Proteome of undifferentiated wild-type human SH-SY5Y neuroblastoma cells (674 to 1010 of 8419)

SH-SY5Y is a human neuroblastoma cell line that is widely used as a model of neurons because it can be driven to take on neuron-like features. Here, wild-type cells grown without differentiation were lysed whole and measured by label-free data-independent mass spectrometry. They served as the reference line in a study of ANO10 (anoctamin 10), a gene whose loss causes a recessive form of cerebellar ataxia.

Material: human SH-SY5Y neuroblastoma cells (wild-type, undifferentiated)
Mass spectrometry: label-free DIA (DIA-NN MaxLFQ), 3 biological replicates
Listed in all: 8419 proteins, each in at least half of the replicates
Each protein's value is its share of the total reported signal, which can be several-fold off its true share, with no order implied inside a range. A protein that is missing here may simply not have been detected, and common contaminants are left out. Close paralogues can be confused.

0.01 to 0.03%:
AARS1 [P49588]; ABCE1 [P61221]; ABCF1 [Q8NE71]; ABCF2 [Q9UG63]; ACADM [P11310]; ACAT1 [P24752]; ACBD3 [Q9H3P7]; ACP1 [P24666]; AIMP1 [Q12904]; AK2 [P54819]; AKR1A1 [P14550]; ALDH9A1 [P49189]; ALYREF [Q86V81]; ANXA11 [P50995]; ANXA4 [P09525]; ANXA7 [P20073]; AP1M1 [Q9BXS5]; AP2B1 [P63010]; AP2M1 [Q96CW1]; APEH [P13798]; APEX1 [P27695]; APMAP [Q9HDC9]; ARF6 [P62330]; ARHGEF1 [Q92888].
ARHGEF12 [Q9NZN5]; ARL3 [P36405]; ARL6IP1 [Q15041]; ARL8A [Q96BM9]; ATP5PB [P24539]; ATP6V1A [P38606]; ATXN2L [Q8WWM7]; BAX [Q07812]; BLMH [Q13867]; BPNT1 [O95861]; BZW2 [Q9Y6E2]; CADPS [Q9ULU8]; CAMK2D [Q13557]; CAPN1 [P07384]; CAPNS1 [P04632]; CAST [P20810]; CBX3 [Q13185]; CBX5 [P45973]; CBX8 [Q9HC52]; CD47 [Q08722]; CDK4 [P11802]; CDK5 [Q00535]; CELF1 [Q92879]; CEP170 [Q5SW79].
CHMP1A [Q9HD42]; CHMP4B [Q9H444]; CIRBP [Q14011]; CMBL [Q96DG6]; CMPK1 [P30085]; CNBP [P62633]; CNP [P09543]; COG7 [P83436]; COL18A1 [P39060]; COMT [P21964]; COPG1 [Q9Y678]; COPS3 [Q9UNS2]; COPZ1 [P61923]; CPNE1 [Q99829]; CPNE3 [O75131]; CPSF6 [Q16630]; CRTAP [O75718]; CSDE1 [O75534]; CSTB [P04080]; CTNNA1 [P35221]; CTNNB1 [P35222]; CTPS1 [P17812]; CUL4B [Q13620]; DCTN1 [Q14203].
DDX42 [Q86XP3]; DEK [P35659]; DENR [O43583]; DHX15 [O43143]; DNAJA1 [P31689]; DNAJB11 [Q9UBS4]; DNAJC9 [Q8WXX5]; DNM1L [O00429]; DNMT1 [P26358]; DPP3 [Q9NY33]; DRAP1 [Q14919]; DYM [Q7RTS9]; EBNA1BP2 [Q99848]; ECHS1 [P30084]; EDIL3 [O43854]; EFNB3 [Q15768]; EHD3 [Q9NZN3]; EIF1AX [P47813]; EIF3C [Q99613]; EIF3J [O75822]; EIF3M [Q7L2H7]; EIF5 [P55010]; EIF5B [O60841]; ELOC [Q15369].
EMD [P50402]; EPHA2 [P29317]; ESD [P10768]; ETFB [P38117]; ETNK1 [Q9HBU6]; EWSR1 [Q01844]; FABP5 [Q01469]; FDXR [P22570]; FERMT2 [Q96AC1]; FKBP10 [Q96AY3]; FKBP3 [Q00688]; FKBP9 [O95302]; FN1 [P02751]; FSTL1 [Q12841]; FXR1 [P51114]; G3BP2 [Q9UN86]; GARS1 [P41250]; GCN1 [Q92616]; GDI1 [P31150]; GET3 [O43681]; GFM1 [Q96RP9]; GGCT [O75223]; GLO1 [Q04760]; GLRX3 [O76003].
GLUD1 [P00367]; GNB2 [P62879]; GNG12 [Q9UBI6]; GNPDA1 [P46926]; GNS [P15586]; GOT1 [P17174]; GPS1 [Q13098]; GRPEL1 [Q9HAV7]; GSPT1 [P15170]; GSR [P00390]; GSS [P48637]; GSTM3 [P21266]; GTF3C1 [Q12789]; H1-10 [Q92522]; HAT1 [O14929]; HCFC1 [P51610]; HINT1 [P49773]; HNRNPA0 [Q13151]; HNRNPH2 [P55795]; HPRT1 [P00492]; HSD17B4 [P51659]; HSPA2 [P54652]; IARS1 [P41252]; IARS2 [Q9NSE4].
IDH2 [P48735]; ILK [Q13418]; IMMT [Q16891]; IMPDH1 [P20839]; IPO7 [O95373]; IPO9 [Q96P70]; ISYNA1 [Q9NPH2]; KIF5B [P33176]; KPNA6 [O60684]; LARP1 [Q6PKG0]; LARS1 [Q9P2J5]; LIMS1 [P48059]; LRRC47 [Q8N1G4]; LRRK1 [Q38SD2]; LSM6 [P62312]; LUC7L2 [Q9Y383]; MACROH2A1 [O75367]; MAGED2 [Q9UNF1]; MANF [P55145]; MAPK1 [P28482]; MCM2 [P49736]; MCM3 [P25205]; MCM4 [P33991]; MCM6 [Q14566].
ME2 [P23368]; MPHOSPH6 [Q99547]; MSH6 [P52701]; MTCH2 [Q9Y6C9]; MTDH [Q86UE4]; MYBBP1A [Q9BQG0]; MYG1 [Q9HB07]; MYLK [Q15746]; NAP1L4 [Q99733]; NASP [P49321]; NCSTN [Q92542]; NDUFA10 [O95299]; NDUFB10 [O96000]; NIBAN1 [Q9BZQ8]; NOLC1 [Q14978]; NOP56 [O00567]; NPC2 [P61916]; NPEPPS [P55786]; NPLOC4 [Q8TAT6]; NPTN [Q9Y639]; NUDT21 [O43809]; NUP107 [P57740]; OCIAD1 [Q9NX40]; OTUB1 [Q96FW1].
P4HA1 [P13674]; P4HA2 [O15460]; PAFAH1B1 [P43034]; PAFAH1B2 [P68402]; PCNP [Q8WW12]; PDHA1 [P08559]; PDHB [P11177]; PDLIM1 [O00151]; PEA15 [Q15121]; PEPD [P12955]; PFDN2 [Q9UHV9]; PFN2 [P35080]; PGAM5 [Q96HS1]; PGM3 [O95394]; PHF5A [Q7RTV0]; PITPNB [P48739]; PLAA [Q9Y263]; PLIN3 [O60664]; PLOD1 [Q02809]; PPM1G [O15355]; PPP1R12A [O14974]; PRDX4 [Q13162]; PRPF8 [Q6P2Q9]; PSMB3 [P49720].
PSMB6 [P28072]; PSMD1 [Q99460]; PSMD14 [O00487]; PSMD2 [Q13200]; PSMD4 [P55036]; PSMD7 [P51665]; PTK7 [Q13308]; PTPN2 [P17706]; PUF60 [Q9UHX1]; PURB [Q96QR8]; PYGB [P11216]; RAB14 [P61106]; RAB18 [Q9NP72]; RAB1B [Q9H0U4]; RAB21 [Q9UL25]; RAB2A [P61019]; RAB35 [Q15286]; RAB3B [P20337]; RAB6A [P20340]; RAC1 [P63000]; RAC2 [P15153]; RANGAP1 [P46060]; RBM25 [P49756]; RBMX [P38159].
RCC1 [P18754]; RDX [P35241]; RECQL [P46063]; RER1 [O15258]; RHEB [Q15382]; RHOG [P84095]; RNASEH2A [O75792]; RPA2 [P15927]; RPL36AL [Q969Q0]; RPS24 [P62847]; RRM1 [P23921]; RSL1D1 [O76021]; RSU1 [Q15404]; SAE1 [Q9UBE0]; SAR1A [Q9NR31]; SARS1 [P49591]; SBDS [Q9Y3A5]; SCCPDH [Q8NBX0]; SCP2 [P22307]; SDCBP [O00560]; SDHB [P21912]; SEC11A [P67812]; SEC13 [P55735]; SEC23B [Q15437].
SEC61A1 [P61619]; SF1 [Q15637]; SF3A1 [Q15459]; SF3A3 [Q12874]; SH3BGRL3 [Q9H299]; SLC1A5 [Q15758]; SLC25A11 [Q02978]; SLC25A24 [Q6NUK1]; SLC25A4 [P12235]; SLC2A1 [P11166]; SMG6 [Q86US8]; SMS [P52788]; SNRNP200 [O75643]; SNRPA [P09012]; SNRPA1 [P09661]; SNRPE [P62304]; SNX3 [O60493]; SRI [P30626]; SRP14 [P37108]; SRP54 [P61011]; SRRT [Q9BXP5]; SRSF9 [Q13242]; STAT1 [P42224]; STAU1 [O95793].
STOM [P27105]; STUB1 [Q9UNE7]; SUGT1 [Q9Y2Z0]; SYNE1 [Q8NF91]; SYPL1 [Q16563]; TGM2 [P21980]; TIPRL [O75663]; TM9SF3 [Q9HD45]; TMED4 [Q7Z7H5]; TMED9 [Q9BVK6]; TMEM33 [P57088]; TMSB4X [P62328]; TMX1 [Q9H3N1]; TMX3 [Q96JJ7]; TNPO1 [Q92973]; TOMM34 [Q15785]; TOMM70 [O94826]; TOP1 [P11387]; TPT1 [P13693]; TRMT10C [Q7L0Y3]; TTYH3 [Q9C0H2]; TUBB6 [Q9BUF5]; TWF2 [Q6IBS0]; TXN [P10599].
TXNRD1 [Q16881]; UAP1 [Q16222]; UBA2 [Q9UBT2]; UBAP2L [Q14157]; UBE2Z [Q9H832]; UBLCP1 [Q8WVY7]; UBXN1 [Q04323]; UCHL5 [Q9Y5K5]; UGDH [O60701]; UGGT1 [Q9NYU2]; UPF1 [Q92900]; UQCR10 [Q9UDW1]; UQCRC2 [P22695]; USO1 [O60763]; USP14 [P54578]; VARS1 [P26640]; VASP [P50552]; VBP1 [P61758]; VPS26A [O75436]; VPS29 [Q9UBQ0]; YKT6 [O15498]; ZMPSTE24 [O75844]; ZNF512B [Q96KM6]; ZNF706 [Q9Y5V0].
ZRANB2 [O95218].